Homo sapiens DNAAF5 Dynein axonemal assembly factor 5 (entries 1 to 236 of 709)

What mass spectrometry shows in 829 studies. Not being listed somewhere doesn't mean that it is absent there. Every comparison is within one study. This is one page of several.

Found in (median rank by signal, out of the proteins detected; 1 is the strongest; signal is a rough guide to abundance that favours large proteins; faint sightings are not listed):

- H1792 cells | #240 of 2900 (1 study)
- blastocyst | #510 of 5800 (1 study)
- MCF7-TR cells | #410 of 3100 (1 study)
- Panc 10.05 cells | #580 of 5500 (1 study)
- SNU-C5 cells (Homo sapiens with Escherichia coli) | #870 of 9100 (1 study)
- MEL202 R625G-DEG cells | #820 of 7900 (1 study)
- cancer cell lines | #760 of 6900 (2 studies, 510 to 1000)
- 2-cell embryo | #740 of 6100 (1 study)
- Hep3B2.1-7 cells | #780 of 6600 (1 study)
- T2 cells | #680 of 4700 (1 study)
- germinal vesicle oocytes | #790 of 6000 (1 study)
- SNU-C5 cells | #940 of 8000 (1 study)
- MCF7 and T47D cells | #930 of 7400 (1 study)
- low-grade serous ovarian cancer cells | #660 of 3400 (1 study)
- A549 cells (Homo sapiens with Simian adenovirus Y25 with Severe acute respiratory syndrome coronavirus 2) | #940 of 6400 (1 study)
- OCI-Ly1 cells | #1100 of 7900 (1 study)
- Flp-In 293 cells | #1100 of 7700 (1 study)
- H4 cells | #900 of 5100 (1 study)
- A549 cells (Homo sapiens with Influenza B virus) | #920 of 5300 (1 study)
- 1BR3-hTERT cells | #1100 of 7400 (1 study)
- HCCLM3 cells | #980 of 5800 (1 study)
- OV81.2 cells | #1100 of 7200 (1 study)
- TEX cells | #1100 of 6800 (1 study)
- HEK293 Flp-In cells | #1200 of 8400 (1 study)
- HaCaT cells (Homo sapiens with Human alphaherpesvirus 1) | #1100 of 5800 (1 study)
- T-REx-293 cells | #1200 of 7100 (2 studies, 880 to 1600)
- Ewing sarcoma xenograft tumors (Homo sapiens with Mus musculus) | #1100 of 5600 (1 study)
- MDA-MB-468 cells | #1200 of 6200 (4 studies, 610 to 1600)
- PEO1 cells | #1200 of 6300 (1 study)
- U937 cells | #1100 of 5800 (5 studies, 950 to 2000)
- GSC456 glioblastoma stem cells | #1300 of 7000 (1 study)
- pancreatic cancer cells | #1200 of 6300 (3 studies, 1100 to 1900)
- A549-hACE2 cells (Homo sapiens with Severe acute respiratory syndrome coronavirus 2) | #1300 of 6700 (1 study)
- MDA-MB-231-LM2 cells | #1200 of 5600 (1 study)
- cultured breast cell line | #1300 of 6900 (1 study)
- colorectal cancer organoids | #1300 of 6300 (2 studies, 920 to 1600)
- A2780 cells | #1400 of 7300 (3 studies, 1100 to 1700)
- Patu-T cells | #850 of 2800 (1 study)
- prostate tumor orthograft (Homo sapiens with Mus musculus) | #880 of 3000 (1 study)
- SNU-423 cells | #1300 of 6600 (1 study)
- LM2 cells | #1400 of 7400 (1 study)
- H1299 cells | #1400 of 7300 (3 studies, 1200 to 1400)
- A673 cells | #1300 of 5900 (2 studies, 1100 to 1500)
- MIA PaCa-2 cells | #1200 of 5200 (11 studies, middle half 1200 to 1600)
- NALM-6 cells | #1500 of 8100 (1 study)
- cultured cancer cells | #1500 of 8300 (1 study)
- U1 cells (Homo sapiens with Human immunodeficiency virus 1) | #1400 of 6400 (1 study)
- SW1463 cells | #1600 of 8600 (1 study)
- JeKo-1 cells | #1300 of 5500 (1 study)
- mammary xenograft tumor (Homo sapiens with Mus musculus) | #1500 of 8100 (1 study)
- A549-hACE2 cells | #1400 of 6700 (1 study)
- jejunal enteroids | #1400 of 6700 (1 study)
- A1847 cells | #1200 of 4400 (1 study)
- SCaBER cells | #1300 of 5400 (1 study)
- PLB-985 cells | #1300 of 5900 (1 study)
- ChiPS4 cells | #1100 of 3900 (1 study)
- 293T cells (Homo sapiens with Severe acute respiratory syndrome coronavirus 2) | #1500 of 7600 (1 study)
- induced pluripotent stem cells | #1500 of 7500 (16 studies, middle half 1300 to 2000)
- ME-1 cells | #1400 of 5800 (1 study)
- OCI-AML2 cells | #1400 of 6100 (1 study)
- HAP1 cells | #1500 of 7000 (12 studies, middle half 1300 to 1600)
- NB4 cells | #1400 of 6000 (1 study)
- HEK293T cells | #1300 of 5400 (43 studies, middle half 1100 to 1900)
- NCI-H1568 cells | #1500 of 7200 (1 study)
- MO3.13 cells | #1000 of 3200 (1 study)
- SW1990 cells | #1500 of 7000 (1 study)
- GP2d cells | #1400 of 6200 (1 study)
- COR-L24 cells | #1700 of 8500 (1 study)
- MM6 cells | #1400 of 5900 (1 study)
- UM-UC-3 cells | #1200 of 4100 (2 studies, 620 to 1800)
- OCI-AML5 cells | #1400 of 5900 (1 study)
- embryoid bodies | #1600 of 7200 (1 study)
- 1321N1 cells | #1900 of 11000 (1 study)
- RT-112 cells | #960 of 2600 (1 study)
- NT2 cells | #1500 of 6100 (2 studies, 1100 to 1900)
- Ewing sarcoma cells | #1600 of 7300 (1 study)
- NCI-H292 cells | #860 of 2000 (1 study)
- HEK293 cells | #1500 of 6000 (47 studies, middle half 1300 to 1900)
- CHP-212 cells | #840 of 1900 (1 study)
- differentiated neural progenitor cells | #1500 of 5900 (1 study)
- D283 Med cells | #1900 of 9600 (1 study)
- T47D cells | #1400 of 5200 (6 studies, 940 to 2400)
- HaCaT cells | #1600 of 7100 (4 studies, 1200 to 2200)
- NCI-H1975 cells | #1400 of 5500 (2 studies, 1100 to 1800)
- U2OS cells | #1400 of 5400 (15 studies, middle half 1100 to 1800)
- A549 cells (Homo sapiens with Human adenovirus C serotype 5) | #1500 of 5600 (1 study)
- HL-60 cells | #1500 of 5700 (3 studies, 480 to 1900)
- B-ALL cells | #840 of 1800 (1 study)
- HD-MB03 cells | #1300 of 4300 (2 studies)
- vertebra bone marrow | #1500 of 5400 (1 study)
- KYSE-270 cells | #1800 of 8300 (1 study)
- imBMEP-A cells | #1200 of 3500 (1 study)
- Calu-3 cells (Homo sapiens with Severe acute respiratory syndrome coronavirus 2) | #1700 of 7400 (4 studies, 1400 to 2400)
- OVCAR-8 cells | #1600 of 6000 (3 studies, 1200 to 1600)
- KG-1 cells | #1600 of 6000 (1 study)
- ML-2 cells | #1600 of 5800 (1 study)
- nasal epithelium ALI culture | #1300 of 4300 (1 study)
- LS180 cells | #2100 of 11000 (1 study)
- MCF-7 cells | #1500 of 5000 (27 studies, middle half 1000 to 2000)
- SK-BR-3 cells | #1400 of 4400 (2 studies, 1300 to 1400)
- BLM cells | #1800 of 7700 (1 study)
- lymphoma cell lines | #2000 of 9100 (1 study)
- HCT116 cells | #1600 of 5600 (30 studies, middle half 1300 to 1800)
- KG-1a cells | #1600 of 6000 (1 study)
- neural stem cells | #1900 of 8400 (2 studies, 1900 to 2000)
- SKM-1 cells | #1600 of 6000 (1 study)
- DU145 cells | #1700 of 6200 (2 studies, 1600 to 1800)
- SCC61 cells | #1200 of 3300 (1 study)
- nasal epithelium ALI culture (Homo sapiens with Severe acute respiratory syndrome coronavirus 2) | #1400 of 4300 (1 study)
- EBC-1 cells | #1800 of 7100 (1 study)
- SIG-M5 cells | #1600 of 5800 (1 study)
- cholangiocytes | #1900 of 7500 (1 study)
- 293T cells | #1600 of 5400 (2 studies)
- intrahepatic cholangiocarcinoma cell lines | #1100 of 2700 (1 study)
- Mono-Mac-6 cells | #1700 of 6000 (1 study)
- SK-N-BE(2)-C cells | #1500 of 4700 (1 study)
- TIG-3 cells | #1800 of 6700 (1 study)
- small airway | #1100 of 2600 (1 study)
- HMC3 cells | #2000 of 8200 (1 study)
- Panc-1 cells | #1700 of 5900 (7 studies, 780 to 2700)
- HEK293T cells (Homo sapiens with Severe acute respiratory syndrome coronavirus 2) | #1600 of 5200 (1 study)
- iPSC-derived cardiac cells | #1800 of 6800 (1 study)
- PSN1 cells | #2100 of 8900 (1 study)
- HT-29 cells | #1900 of 7500 (5 studies, 1400 to 2300)
- SKOV3-IP1 cells | #1800 of 6300 (1 study)
- LP-1 cells | #2000 of 8100 (1 study)
- hESC-derived organoids | #1900 of 7200 (1 study)
- KBM-7 cells | #1900 of 7500 (1 study)
- colon organoids | #1600 of 5400 (2 studies, 970 to 2300)
- A431 cells | #1800 of 6200 (4 studies, 1400 to 2000)
- PC-3 cells | #1700 of 5800 (10 studies, middle half 1400 to 1900)
- SW620 cells | #1800 of 6500 (5 studies, 1200 to 2200)
- NCI-H838 cells | #1300 of 3100 (1 study)
- EOL-1 cells | #1700 of 5900 (1 study)
- pelvis bone marrow | #1700 of 5500 (1 study)
- A549 cells | #1800 of 6300 (26 studies, middle half 1400 to 2200)
- ES-2 cells | #1600 of 4800 (1 study)
- cortical organoids | #1500 of 4100 (2 studies, 910 to 2000)
- embryonic stem cells | #1900 of 7200 (5 studies, 1400 to 2300)
- brain organoids (Homo sapiens with Oropouche virus) | #1600 of 5200 (1 study)
- OE33 cells | #1500 of 4600 (2 studies, 940 to 2100)
- Ishikawa cells | #1900 of 6800 (1 study)
- IGROV1 cells | #1600 of 5200 (1 study)
- HEK293A cells | #1500 of 4400 (1 study)
- MCF10A cells | #1800 of 6400 (6 studies, 1300 to 3800)
- SW480 and SW620 cells | #1400 of 3700 (1 study)
- Kasumi-1 cells | #1500 of 4500 (2 studies, 1400 to 1700)
- mesangial cells | #1900 of 6800 (1 study)
- HMy2.C1R cells | #2000 of 7700 (1 study)
- glioma stem cells | #2000 of 7000 (3 studies, 1900 to 2000)
- H441 cells | #2100 of 7700 (2 studies, 1900 to 2200)
- SW480 cells | #1900 of 6700 (8 studies, middle half 1600 to 2300)
- PL-21 cells | #1800 of 5700 (1 study)
- K029A cells | #1900 of 6600 (1 study)
- fibroblasts (Homo sapiens with Murine respirovirus) | #2000 of 7300 (1 study)
- QBI-293 cells | #2000 of 7000 (1 study)
- A375 cells | #1800 of 6000 (13 studies, middle half 1700 to 2000)
- THP-1 macrophages (Homo sapiens with Vaccinia virus) | #2000 of 7200 (1 study)
- U251 cells | #1900 of 6600 (2 studies)
- Expi293F cells | #1400 of 3400 (1 study)
- kidney tubular epithelial cells | #2300 of 9200 (1 study)
- testis | #1800 of 5700 (1 study)
- OPM-2 cells | #2200 of 8100 (1 study)
- C-28/I2 cells | #1500 of 3800 (1 study)
- K562 cells | #1900 of 5900 (23 studies, middle half 1300 to 2500)
- endothelial cells | #1600 of 4300 (1 study)
- triple-negative breast cancer cells | #1200 of 2300 (1 study)
- HPAC cells | #1900 of 6100 (1 study)
- ABC-1 cells | #1400 of 3300 (1 study)
- 143B cells | #1700 of 4500 (1 study)
- Huh7 xenograft tumor (Homo sapiens with Mus musculus) | #1600 of 4400 (1 study)
- UT-7 cells | #1900 of 5900 (1 study)
- SET-2 cells | #1900 of 5900 (1 study)
- OECM-1 cells | #2000 of 6700 (1 study)
- Jurkat cells | #2000 of 6500 (13 studies, middle half 1900 to 2100)
- iPSC-derived cardiomyocytes | #2300 of 8600 (2 studies, 2100 to 2500)
- T24 cells | #2200 of 7700 (2 studies, 1500 to 2900)
- iPS cells | #1600 of 3800 (4 studies, 1500 to 1700)
- Flp-In T-REx 293 cells | #2300 of 8300 (1 study)
- ovarian clear cell carcinoma cells | #2000 of 6100 (1 study)
- SCC13 cells | #1700 of 4400 (1 study)
- hepatic progenitor cells | #1500 of 3400 (1 study)
- THP-1 cells | #2000 of 6000 (11 studies, middle half 1700 to 2400)
- hematopoietic stem cells | #1500 of 3500 (1 study)
- Calu-3 cells | #2200 of 7400 (2 studies, 1700 to 2700)
- U-87 MG cells | #2200 of 7400 (3 studies, 1700 to 2400)
- H460 cells | #1800 of 4800 (2 studies, 1700 to 1900)
- H292 cells | #1100 of 1700 (1 study)
- H9 embryonic stem cells | #1700 of 4600 (1 study)
- enteroids | #2000 of 6300 (1 study)
- iPSC-derived midbrain progenitor cells | #2100 of 6700 (1 study)
- H1975 cells | #1400 of 3000 (1 study)
- PNT1A cells | #1900 of 5300 (1 study)
- RKO cells | #1900 of 5600 (8 studies, middle half 1800 to 2500)
- N/TERT keratinocytes | #1800 of 4700 (1 study)
- MOLM-13 cells | #1800 of 4800 (4 studies, 1500 to 2200)
- LM3 cells | #1900 of 5300 (1 study)
- MV4-11 cells | #2100 of 6700 (5 studies, 1800 to 2700)
- SD-1 cells | #2000 of 5700 (1 study)
- glioblastoma cells | #2200 of 7200 (3 studies, 950 to 2400)
- lung airway cells | #1000 of 1500 (1 study)
- SU-DIPGXIII cells | #1400 of 2600 (1 study)
- NCI-H23 cells | #2000 of 5400 (2 studies, 630 to 3300)
- Caco-2 cells | #1900 of 5200 (5 studies, 1200 to 3000)
- A549 cells (Homo sapiens with Influenza A virus) | #2300 of 7100 (4 studies, 1200 to 2600)
- patient-derived tumoroids | #2200 of 6600 (1 study)
- iPSC-derived neuronal cells | #2400 of 7600 (1 study)
- BE(2)-C cells | #2000 of 5400 (2 studies, 1700 to 2300)
- Huh7 cells (Homo sapiens with Severe acute respiratory syndrome coronavirus 2) | #2400 of 7600 (1 study)
- JJN-3 cells | #2500 of 8400 (1 study)
- SaOS-2 cells | #2300 of 7000 (1 study)
- pluripotent stem cells | #2100 of 5600 (1 study)
- limbal epithelial stem cells | #1800 of 4100 (1 study)
- MKL-1 cells (Homo sapiens with Merkel cell polyomavirus) | #1700 of 3900 (1 study)
- WM239A cells | #2300 of 7200 (1 study)
- MKN45 cells | #1400 of 2400 (1 study)
- MDA-MB-415 cells | #1800 of 4000 (1 study)
- skin fibroblasts | #2200 of 6500 (2 studies, 2200 to 2300)
- VCaP cells | #2200 of 6300 (2 studies, 1900 to 2500)
- MDA-MB-231 cells | #2000 of 5000 (26 studies, middle half 1500 to 2500)
- MM.1S cells | #2300 of 6800 (5 studies, 1800 to 3700)
- A549 cells (Homo sapiens with Severe acute respiratory syndrome coronavirus 2) | #1800 of 4100 (4 studies, 1400 to 2200)
- liver sinusoidal endothelial cells | #2300 of 6800 (1 study)
- brain endothelial cells | #2600 of 8500 (1 study)
- A-498 cells | #2400 of 7400 (1 study)
- SK-N-BE(2) cells | #2300 of 6600 (2 studies, 1800 to 2800)
- hTERT RPE-1 cells | #2400 of 7100 (3 studies, 1300 to 3500)
- iPSC-derived cardiomyocyte differentiation culture | #1900 of 4400 (1 study)
- colorectal tumor | #2800 of 10000 (1 study)
- bone marrow stromal stem cells | #1700 of 3700 (1 study)
- JHOC-5 cells | #2400 of 6900 (2 studies, 1800 to 2900)
- Huh7 cells (Homo sapiens with SARS coronavirus) | #2300 of 6500 (1 study)
- HUVEC | #2300 of 6500 (5 studies, 2000 to 2800)
- LNCaP cells | #2300 of 6300 (4 studies, 1500 to 2400)
- Caco-2 cells (Homo sapiens with Severe acute respiratory syndrome coronavirus 2) | #2000 of 5100 (4 studies, 1200 to 2400)
- differentiated neurons | #1600 of 3200 (1 study)